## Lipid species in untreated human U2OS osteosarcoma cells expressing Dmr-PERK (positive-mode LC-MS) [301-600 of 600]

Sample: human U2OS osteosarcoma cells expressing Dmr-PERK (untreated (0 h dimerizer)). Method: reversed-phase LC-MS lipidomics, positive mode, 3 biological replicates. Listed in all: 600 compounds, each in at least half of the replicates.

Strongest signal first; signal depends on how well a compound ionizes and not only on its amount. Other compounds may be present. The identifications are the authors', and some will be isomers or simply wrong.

301. PC 17:0_17:2
302. DG 18:0_18:0
303. CE 20:4
304. TG 14:0_18:1_22:6
305. PC 35:2
306. DG 16:0_16:0
307. PE P-16:0/18:1
308. SM 17:0;O3/22:6;O
309. SM 16:1;O3/20:1;O
310. DG 18:1_16:1
311. TG 14:0_18:0_20:0
312. PE P-18:0/22:6
313. PC 15:1_16:0
314. PC 38:3
315. LPC 20:2
316. PS 22:4_22:6
317. TG 18:0_18:1_22:4
318. DG 17:0_20:4
319. Cer 16:1;O3/20:2;O
320. LCB 22:1;O3
321. DG 14:0_18:1
322. DG 16:0_18:1
323. PI 18:0_18:2
324. TG 16:1_18:1_16:0
325. DG 18:0_22:5
326. PC P-18:0_24:4
327. SM 20:0;O/16:0;O
328. PC P-18:0_20:4
329. TG 16:1_18:1_18:3
330. TG 14:0_16:0_16:0
331. TG 16:0_20:1_20:4
332. PC P-16:1_20:4
333. TG 16:0_22:5_18:1
334. DG 18:1_18:2
335. TG 16:0_18:1_20:4
336. PE P-18:1/20:5
337. Cer 18:0;O2/24:0
338. TG 16:0_20:1_20:3
339. TG 16:0_18:2_24:4
340. PC 40:4
341. TG 16:0_18:2_18:1
342. TG 16:0_18:0_20:4
343. TG 18:0_18:1_22:6
344. TG 14:0_18:1_20:3
345. PC 36:6
346. TG 18:1_18:2_22:3
347. PC O-18:0_16:0
348. PC 22:5_18:1
349. PC O-35:4
350. PC 18:1/22:6
351. PE 18:0/20:3
352. LCB 22:2;O2
353. TG 14:0_22:4_16:0
354. HexCer 18:1;O2/16:0
355. SM 18:1;O2/22:1
356. TG 16:1_18:0_24:1
357. TG 16:0_18:1_22:6
358. TG 16:0_22:6_18:1
359. PE P-16:0/24:5
360. CE 22:5
361. TG 16:0_18:0_22:4
362. SM 18:0;O3/19:2;O
363. TG 16:1_18:1_22:3
364. LPC 0:0/18:0
365. TG 16:0_18:1_22:3
366. LPC 0:0/18:1
367. SM 40:2;O2
368. DG 18:2_16:0
369. TG 18:0/16:0/16:0
370. PC P-14:0_28:0
371. PC 16:3_16:0
372. SM 29:1;O
373. PI 18:0_18:1
374. SM 18:1;O2/18:0
375. PC 20:5_16:0
376. TG 16:0_22:4_18:3
377. TG 16:0_18:2_14:0
378. TG 18:1_18:1_24:0
379. TG 16:1_16:0_24:1
380. TG 14:0_20:1_22:1
381. PC 42:2
382. Cer 18:1;O/24:0
383. SM 17:0;O3/22:4;O
384. PC 22:5_18:0
385. LPC 20:4
386. PC O-16:0_20:3
387. PE 18:0_20:2
388. PE 18:0_22:4
389. SM 18:1;O/23:0;O
390. PC 24:0_18:4
391. Cer 18:1;O2/23:0
392. TG 16:0_18:1_16:2
393. PE P-18:1/18:2
394. PC 16:0_21:1
395. DG 22:4_18:1
396. Cer 17:1;O2/15:0
397. SM 32:0;O2
398. PC P-16:0_22:4
399. PC 12:0/22:2
400. PE P-18:1/22:3
401. SM 44:2;O2
402. PE P-18:0/16:0
403. PE P-16:0/16:0
404. HexCer 18:1;O/24:1
405. LCB 15:0;O2
406. LPC 28:0
407. PE P-17:0/22:4
408. TG 16:0_14:0_12:0
409. PC O-38:4
410. PC 40:1
411. PE P-16:0/24:6
412. TG 16:0_18:2_22:6
413. PC 20:1_12:1
414. SM 18:0;O2/24:3
415. SM 33:0;O2
416. LPE 18:0/0:0
417. PE P-16:0/18:2
418. PE 16:0/22:4
419. TG 16:0_16:0_14:0
420. PC 37:5
421. LPE 20:4
422. TG 16:0_16:3_18:1
423. TG 16:1_18:1_18:2
424. TG 14:1_14:0_16:0
425. CAR 16:0
426. TG 16:1_18:1_20:3
427. SM 16:1;O2/16:0
428. TG 16:0_16:0_22:6
429. TG 16:1_14:0_16:0
430. SM 17:1;O/24:1;O
431. DG 18:0_20:5
432. PC P-10:0_28:5
433. TG 16:0_22:6_14:0
434. TG 14:0_16:0_22:6
435. SM 35:1;O2
436. PC 20:5_26:0
437. PS 18:1_20:4
438. TG 16:0_20:1_24:1
439. PC 42:6
440. DG 18:0_18:2
441. PC O-38:2
442. TG 16:1_18:1_14:0
443. LPC 15:0/0:0
444. PS 16:0_22:4
445. PC 18:3_18:3
446. PE 18:0_20:3
447. PC 18:0/18:2
448. PC O-36:3
449. LPE 0:0/18:1
450. Cer 19:1;O/15:1;O
451. DG 18:0_22:6
452. DG 16:0_16:1
453. LPC 17:0
454. PE 14:0_16:0
455. PC O-31:0
456. TG 18:1_20:1_22:5
457. Cer 18:1;O/24:2
458. PC 34:5
459. DG 20:4_17:0
460. PE P-16:0/20:1
461. DG 18:2_18:1
462. TG 18:1_18:1_22:4
463. SM 18:1;O/20:0;O
464. DG 20:4_16:0
465. PC O-37:4
466. TG 16:0_18:0_18:2
467. PI 18:0_22:4
468. TG 16:0_18:1_24:0
469. TG 14:0_16:0_20:4
470. Cer 18:1;O2/24:2
471. PC 15:0_22:3
472. TG 16:0_18:0_14:0
473. TG 16:0_20:0_18:0
474. PC 44:2
475. PE P-18:0/22:1
476. LCB 22:0;O3
477. PS 16:0_20:4
478. PS 18:0_22:3
479. PC 30:2
480. SM 43:3;O
481. PC O-33:1
482. Cer 20:1;O2/24:1
483. CAR 18:0
484. DG 18:1_20:3
485. Cer 18:0;O/16:4;O
486. DG 18:2_15:0
487. TG 16:0_22:3_18:0
488. TG 18:0_18:0_20:4
489. Cer 18:0;O2/24:1
490. DG 18:1_20:4
491. TG 16:0_14:0_14:0
492. TG 16:0_18:2_16:1
493. SM 19:1;O/23:0;O
494. CE 18:1
495. TG 18:1_20:3_20:4
496. Cer 16:1;O2/24:0
497. TG 16:0_22:6_16:0
498. PE 18:1_19:1
499. SM 43:1;O2
500. Cer 20:1;O2/24:0
501. Cer 14:0;O/16:4;O
502. TG 18:1_18:2_22:4
503. TG 16:0_20:4_22:6
504. DG 18:1_22:4
505. PC 42:8
506. SM 18:0;O/24:2;O
507. LPE O-18:0
508. TG 18:1_18:1_22:5
509. Cer 18:1;O/22:1
510. TG 18:2_20:3_20:4
511. TG 16:0_16:0_22:4
512. SM 17:1;O2/16:0
513. TG 16:0_22:5_16:1
514. DG 22:3_18:0
515. DG 18:0_22:3
516. TG 18:1_18:2_22:5
517. PC 38:7
518. Cer 20:1;O/20:0;O
519. LPC 20:1
520. HexCer 18:1;O2/24:1
521. LPC 20:1/0:0
522. TG 18:1_20:4_22:5
523. TG 18:1_20:3_22:6
524. TG 16:0_24:6_20:3
525. TG 18:1_18:1_22:6
526. SM 34:1;O3
527. PC 44:4
528. PC 42:1
529. PG 22:6_22:6
530. CAR 4:0
531. CE 22:4
532. TG 16:0_18:1_20:0
533. TG 16:0_16:0_20:4
534. Cer 19:1;O2/24:0
535. TG 16:0_24:4_18:1
536. Cer 18:0;O/23:1;O
537. TG 16:0_18:0_20:5
538. Cer 14:0;O/18:0
539. TG 14:0_16:0_22:5
540. TG 16:0_16:0_20:3
541. LPC 22:6
542. PE P-18:0/20:3
543. LPE O-20:0
544. DG 22:6_18:0
545. TG 16:0_16:1_20:4
546. Cer 18:1;O/23:1
547. PE P-18:0/18:2
548. PC 22:4_14:1
549. PC 18:0/16:1
550. CAR 3:0
551. PC 18:0/18:0
552. PS 18:1_20:0
553. LPE 16:0/0:0
554. TG 16:0_20:0_20:1
555. LPC 22:5/0:0
556. LPC 16:1
557. Cer 18:0;O2/22:0
558. PC 18:1_19:0
559. TG 18:1_20:4_22:6
560. TG 18:0_18:1_22:5
561. TG 16:0_22:4_14:0
562. TG 16:0_18:0_18:0
563. LPC O-18:0
564. TG 18:1_22:4_22:6
565. TG 18:0_18:2_22:6
566. TG 16:0_22:4_22:6
567. TG 16:0_16:1_22:5
568. TG 18:1_22:4_22:5
569. TG 16:1_18:1_22:5
570. TG 16:0_20:4_18:0
571. TG 16:3_18:1_18:2
572. TG 18:1_22:5_22:6
573. TG 16:0_20:5_16:1
574. TG 18:0_20:5_22:4
575. TG 16:0_18:0_22:3
576. LPC 14:0
577. TG 18:0_18:1_22:3
578. TG 14:0_18:2_22:5
579. LPC 18:2/0:0
580. TG 18:1_18:1_20:3
581. TG 18:1_20:2_22:4
582. TG 16:1_18:2_20:4
583. TG 14:0_20:4_16:1
584. LPC 0:0/20:1
585. TG 18:0_18:1_20:1
586. TG 18:0_18:2_22:4
587. TG 18:2_22:4_22:5
588. TG 16:0_16:3_16:1
589. TG 16:0_18:0_24:5
590. TG 18:0_20:4_22:6
591. TG 16:0_22:5_18:0
592. TG 14:0_22:4_22:6
593. TG 14:0_22:6_22:4
594. TG 16:0_22:5_20:4
595. TG 16:0_20:5_20:4
596. TG 16:1_20:4_22:5
597. TG 16:0_22:5_20:0
598. CE 20:3
599. CE 24:4
600. CE 24:5